Mus musculus Gnb4 (Guanine nucleotide-binding protein subunit beta-4) [P29387]

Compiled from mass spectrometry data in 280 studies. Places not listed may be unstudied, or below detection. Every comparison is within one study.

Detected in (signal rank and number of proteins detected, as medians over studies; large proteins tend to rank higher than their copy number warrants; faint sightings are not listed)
- spinal cord macrophages; rank 350 of 8400 (1 study)
- mini-oocytes; rank 410 of 6000 (1 study)
- germinal vesicle oocytes; rank 430 of 3800 (2 studies, 270 to 590)
- thalamus; rank 710 of 8800 (1 study)
- thoracic aorta; rank 680 of 7900 (1 study)
- full-grown oocytes; rank 450 of 3200 (2 studies, 180 to 710)
- intestinal villus; rank 260 of 1000 (1 study)
- primary neurons; rank 760 of 9200 (1 study)
- intestinal smooth muscle; rank 260 of 960 (1 study)
- calvaria; rank 580 of 4600 (1 study)
- intestinal crypt (Paneth cell-enriched); rank 310 of 1000 (1 study)
- granulosa cells; rank 580 of 3200 (1 study)
- striatum; rank 950 of 5700 (7 studies, 82 to 3500)
- cerebellum; rank 1000 of 5700 (8 studies, middle half 870 to 1100)
- superior mesenteric artery; rank 700 of 2400 (1 study)
- MII oocytes; rank 1000 of 5200 (3 studies, 930 to 1100)
- colon (Mus musculus with Citrobacter rodentium); rank 1000 of 4700 (1 study)
- olfactory bulb; rank 1100 of 5200 (2 studies, 650 to 1500)
- Th17 cells; rank 840 of 3100 (1 study)
- forearm bone; rank 1200 of 6400 (1 study)
- brainstem; rank 1100 of 5000 (2 studies, 290 to 1900)
- neural stem cells; rank 1300 of 6500 (2 studies, 460 to 2100)
- metaphase II oocytes; rank 660 of 1600 (1 study)
- late 2-cell embryo; rank 1300 of 5200 (2 studies, 1200 to 1500)
- late 1-cell embryo; rank 1400 of 5200 (2 studies, 1300 to 1400)
- astrocytes; rank 1500 of 6100 (1 study)
- pancreatic islets; rank 1800 of 8500 (2 studies, 510 to 3000)
- 1-cell embryo; rank 880 of 2000 (2 studies, 760 to 1000)
- frontal cortex; rank 1400 of 5400 (2 studies, 550 to 2300)
- pelvis; rank 1500 of 6100 (1 study)
- 4-cell embryo; rank 1200 of 3600 (2 studies, 980 to 1400)
- femur; rank 1600 of 6200 (1 study)
- corpus callosum; rank 1500 of 5100 (2 studies, 1100 to 1900)
- 2-cell embryo; rank 910 of 1800 (2 studies, 870 to 950)
- mixed forebrain culture; rank 1300 of 3300 (1 study)
- cortex; rank 1400 of 4200 (3 studies, 710 to 4000)
- oocytes; rank 1000 of 2000 (5 studies, 500 to 2100)
- Purkinje cells; rank 1100 of 2600 (1 study)
- 8-cell embryo; rank 1400 of 3900 (2 studies)
- aorta; rank 1400 of 4000 (4 studies, 1200 to 1700)
- T-cell blasts; rank 1500 of 4100 (1 study)
- motor cortex; rank 1100 of 2100 (1 study)
- cerebral cortex; rank 1700 of 5000 (13 studies, middle half 700 to 1900)
- cardiomyocytes; rank 1800 of 5500 (1 study)
- tenocytes; rank 1900 of 6200 (1 study)
- brain endothelial cells; rank 1600 of 4300 (5 studies, 38 to 4000)
- visceral adipose tissue; rank 2000 of 6300 (2 studies, 1900 to 2100)
- peritoneal mast cells; rank 1700 of 4700 (1 study)
- dorsal root ganglion; rank 2300 of 7900 (3 studies, 2000 to 3500)
- cerebral microvessels; rank 1200 of 2300 (1 study)
- spinal cord stem cell cultures; rank 2300 of 7700 (1 study)
- brain; rank 2000 of 5600 (34 studies, middle half 1500 to 2700)
- fibroblasts; rank 2300 of 7900 (1 study)
- morula; rank 1700 of 4300 (2 studies, 1400 to 2100)
- Neuro-2a cells; rank 2200 of 6900 (3 studies, 2200 to 4700)
- hypothalamus; rank 2100 of 6000 (3 studies, 1700 to 2800)
- nucleus pulposus; rank 1800 of 4300 (1 study)
- NIH-3T3 cells; rank 2100 of 5700 (3 studies, 1400 to 3800)
- dentate gyrus; rank 2000 of 4700 (1 study)
- liver endothelial cells; rank 1900 of 4100 (1 study)
- microglia; rank 2700 of 8500 (2 studies, 340 to 5000)
- nucleus accumbens; rank 1700 of 3400 (2 studies, 770 to 2700)
- jejunum; rank 2600 of 7600 (2 studies)
- blood basophils; rank 1800 of 3700 (1 study)
- spinal cord; rank 1800 of 3500 (3 studies, 1500 to 2600)
- lung; rank 2300 of 5800 (13 studies, middle half 2000 to 2900)
- circle of Willis; rank 1900 of 4000 (1 study)
- preMegE bone marrow progenitors; rank 2000 of 4200 (1 study)
- hippocampus; rank 2200 of 4800 (25 studies, middle half 1500 to 2800)
- subcutaneous adipose tissue; rank 2500 of 6200 (2 studies, 2400 to 2600)
- liver sinusoidal endothelial cells; rank 2600 of 6500 (1 study)
- cortical neurons (Mus musculus with West Nile virus); rank 2200 of 4800 (1 study)
- stomach; rank 2900 of 8000 (2 studies, 2400 to 3400)
- cortical neurons; rank 2300 of 4900 (5 studies, 57 to 4200)
- gonadal white adipocytes; rank 2800 of 7600 (1 study)
- mast cells; rank 2600 of 6600 (1 study)
- sciatic nerve; rank 2600 of 6400 (5 studies, 1000 to 3200)
- medial prefrontal cortex; rank 1600 of 2400 (1 study)
- cortical GFP-negative cells; rank 2100 of 3900 (2 studies, 1200 to 3000)
- hippocampal neurons; rank 3000 of 8000 (1 study)
- glomerulus; rank 2700 of 6300 (3 studies, 1500 to 5100)
- embryonic fibroblasts; rank 2900 of 7200 (8 studies, middle half 2700 to 3500)
- pericytes; rank 2500 of 5000 (1 study)
- primary myoblasts; rank 2500 of 5000 (2 studies, 1900 to 3200)
- brown adipose tissue; rank 2800 of 6100 (3 studies, 2700 to 4100)
- prefrontal cortex; rank 2700 of 5600 (4 studies, 2000 to 3200)
- ML-1 cells; rank 3100 of 7000 (1 study)
- liver; rank 3300 of 7100 (8 studies, middle half 2300 to 5100)
- muscle stem cells; rank 3000 of 5900 (2 studies, 2900 to 3000)
- epididymal white adipose tissue; rank 2700 of 4800 (3 studies, 1300 to 3200)
- kidney glomerulus; rank 3700 of 8800 (1 study)
- preCFU-E bone marrow progenitors; rank 2600 of 4400 (1 study)
- heart; rank 3100 of 6000 (3 studies, 800 to 3700)
- cultured hippocampal neurons; rank 2700 of 4400 (1 study)
- soleus muscle; rank 2800 of 4800 (3 studies, 480 to 3000)
- thymus; rank 3700 of 8000 (1 study)
- spleen; rank 3800 of 8100 (5 studies, 3600 to 5800)
- kidney; rank 3700 of 7400 (7 studies, 3000 to 5900)
- C2C12 cells; rank 3700 of 7200 (1 study)
- cardiac outflow tract; rank 3600 of 6200 (1 study)
- skeletal muscle; rank 4000 of 7500 (2 studies, 3700 to 4200)
- ovary; rank 3800 of 6900 (2 studies, 3500 to 4100)
- C2C12 myotubes; rank 3500 of 5400 (2 studies, 2600 to 4400)
- right atrium; rank 3500 of 5500 (2 studies, 3300 to 3800)
- cancer-associated fibroblasts; rank 3500 of 5500 (1 study)
- bEnd.3 cells; rank 3600 of 5600 (1 study)
- diaphragm; rank 3800 of 6100 (1 study)
- left atrium; rank 3600 of 5300 (2 studies, 3400 to 3800)
- Th2 cells; rank 4200 of 7100 (1 study)
- bone marrow-derived macrophages; rank 4000 of 6200 (3 studies, 2100 to 4900)
- CD8+ T cells; rank 4400 of 7700 (2 studies, 4300 to 4600)
- small intestine; rank 4200 of 6900 (1 study)
- colon; rank 4900 of 8800 (3 studies, 2700 to 6100)
- intestine; rank 4700 of 8000 (1 study)
- glomeruli; rank 5400 of 9700 (1 study)
- testis; rank 5400 of 9600 (2 studies, 4700 to 6100)

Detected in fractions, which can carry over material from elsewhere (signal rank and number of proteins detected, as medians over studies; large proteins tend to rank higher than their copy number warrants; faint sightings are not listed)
- striatum, synaptosomes; rank 58 of 7800 (1 study)
- K7M2 cells, extracellular vesicles; rank 38 of 700 (1 study)
- cerebral cortex, synaptosomes; rank 180 of 8100 (1 study)
- cultured cancer cell lines, extracellular vesicles; rank 84 of 1400 (1 study)
- tail tendon, high salt/SDS extract; rank 81 of 1100 (1 study)
- E0771 LM2 cells, plasma membrane; rank 260 of 3300 (1 study)
- cerebral cortex, cytosol; rank 480 of 8200 (1 study)
- lung, extracellular vesicles; rank 440 of 3600 (1 study)
- hippocampus, cytosol; rank 690 of 7800 (1 study)
- cortical neuron neurites, neurites; rank 710 of 4500 (1 study)
- brain, myelin; rank 430 of 1600 (1 study)
- brain, synaptosomes; rank 490 of 1800 (1 study)
- mesothelial cells, membranes; rank 1100 of 6000 (1 study)
- cortical neuron soma, soma; rank 1100 of 5800 (1 study)
- frontal cortex, synaptosomes; rank 780 of 3000 (1 study)
- T-cell blasts, exosomes; rank 810 of 3100 (1 study)
- spinal cord, insoluble fraction; rank 960 of 3800 (1 study)
- T-cell blasts, T-cell immunological synaptosomes; rank 910 of 3300 (1 study)
- inferior colliculus, synaptosome-enriched P2 fraction; rank 1400 of 4700 (1 study)

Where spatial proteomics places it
- plasma membrane; E14TG2a cells
- mitochondrion; liver

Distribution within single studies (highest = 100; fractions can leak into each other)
- MII oocytes 100, late 2-cell embryo 81, 8-cell embryo 81, late 1-cell embryo 78, down to blastocyst 28
- dorsal spinal cord 100, sciatic nerve 38, dorsal root ganglion 36
- cerebellum 100, frontal cortex 97, olfactory bulb 73, septum 59, down to tectum 45

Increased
- TLR9 ligand added vs none, in wild-type B cells stimulated with anti-IgM and anti-CD40, in splenic CD23+ B cells from mice, purified and stimulated in vitro: 1.6× (n=4)
- TLR9 ligand added vs none, in Rock1 knockout B cells stimulated with anti-IgM and anti-CD40, in splenic CD23+ B cells from mice, purified and stimulated in vitro: 1.6× (n=4)
- Igf2 GGCT motif deletion vs wild type, in C2C12 mouse myoblast cell lysates: 1.7×
- 24 h starvation vs untreated, in cultured Kras-driven mouse cancer cells (PMXS vector control line): 1.4× (n=3)
- CD3/CD28 stimulation for 48 h vs not stimulated, Foxk1 knockout, in CD8+ T cells from wild-type mice: 1.7× (n=4)
- treated vs untreated, in distal colon of mice: 1.8× (n=8)
- young plasma sEV injection vs PBS injection, in kidney of 21-month-old male C57BL/6J mice: 1.8× (n=4)
- liver-specific Uox knockout vs control, in kidney of mice with hepatocyte-specific Uox deletion and control mice: 1.6× (n=6)
- high-fat diet, L-NAME and chronic hypoxia vs standard chow diet, in left ventricle of adult mice: 1.5× (n=5)
- IgE, IL-4 and IL-33 vs untreated, in cultured primary mouse mast cells: 1.7× (n=4)
- E17 vs E15.5, in polysome fraction from neocortex of CD-1 mice: 1.7× (n=3)
- postnatal day 5 vs day 2, in oocytes isolated from mouse ovaries: 8× (n=6)
- postnatal day 10 vs day 5, in oocytes isolated from mouse ovaries: 1.7× (n=6)
- beta-cell Vps41 knockout vs floxed control, in pancreatic islets of female mice: 2.5× (n=3)
- Pkp2 conditional knockout vs control, in right ventricle of mice: 1.7× (n=5)
- high-fat diet, L-NAME and chronic hypoxia vs standard chow diet, in right ventricle of adult mice: 1.6× (n=4)
- chronic hypoxia added to high-fat diet and L-NAME vs high-fat diet and L-NAME alone, in right ventricle of adult mice: 1.5× (n=5)

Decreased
- obese vs lean mice, ultracentrifugation-isolated AdEVs, in adipocyte-derived extracellular vesicles from epididymal white adipose tissue of male C57BL/6J mice, isolated by ultracentrifugation: quantified only in lean UC (n=4)
- high-fat diet vs normal chow diet, in aorta arch of adult male Ldlr-/- mice: 1.8× (n=5)
- blastocyst vs full-grown oocyte, in blastocysts from C57BL/6J female x PWK/PhJ male mice, cultured in vitro from 8-cell embryos vs full-grown oocytes of C57BL/6J female mice: 140× (n=2)
- GATA-2 -77 enhancer mutant vs wild type, in FACS-sorted blood progenitor cells from mice: 1.8× (n=3)
- Lonp1 siRNA knockdown (48 h) vs non-targeting siRNA, in immortalized mouse embryonic fibroblasts: quantified only in control (n=3)
- Clpp knockout plus Lonp1 knockdown vs control, in immortalized mouse embryonic fibroblasts: quantified only in control (n=3)
- 4 weeks vs 1 week of age, in kidney of C57BL/6J mice: 1.6× (n=10)
- APP NL-G-F knock-in vs wild type, 12 months old, in CD11b-positive microglia isolated from cerebrum of mice: 1.6× (n=3)
- 4F mini-oocytes (day 21) vs in vivo fully grown oocytes, in oocyte-like cells (mini-oocytes) induced in culture from mouse embryonic stem cells vs fully grown oocytes collected from ovaries of mice: 3× (n=3)
- morula vs 8-cell embryo, in mouse oocytes and preimplantation embryos: 1.7× (n=3)
- ERK inhibitor (24 h) vs DMSO, in primary myoblasts isolated from mouse gastrocnemius muscle and expanded in culture: 2× (n=3)
- zygotene vs leptotene spermatocytes, in sorted male germ cells from mouse testis: 2.3× (n=3)
- smooth muscle-specific LRP1 knockout vs wild type, in superior mesenteric artery of 14-week-old mice: 1.6× (n=4)

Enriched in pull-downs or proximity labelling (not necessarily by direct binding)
- anti-Gαo immunoprecipitate (GDP-treated lysate) vs control IgG immunoprecipitate, in immunoprecipitates from adult mouse brain lysates: 15× (n=3)

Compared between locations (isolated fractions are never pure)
- cerebellum vs hippocampus, males, in Mus musculus synaptic membranes: 1.6× higher (n=4)
- dorsal spinal cord vs dorsal root ganglia, in Mus musculus: 2.8× higher (n=6)
- cranial vs spinal motor neurons, both untreated at 0 h, in Mus musculus: 1.8× higher (n=2)
- hippocampus vs cerebral cortex, in Mus musculus: 1.6× lower (n=16)
- kidney vs brain, in Mus musculus: 1.4× lower (n=2)
- lung vs kidney, in Mus musculus: quantified only in lung (n=3)
- lung vs liver, ZT10, in Mus musculus nuclear extract: 5.6× higher (n=3)
- sorted mast cells vs total peritoneal exudate cells, in Mus musculus: 9.1× higher (n=6)
- preCFU-E vs preMegE, both wild type, in Mus musculus: 1.8× lower (n=3)
- exosomes vs parental cell lysate, in Mus musculus T-cell blasts: 5.6× higher (n=3)
- TIS vs parental cell lysate, in Mus musculus T-cell blasts: 5.4× higher (n=3)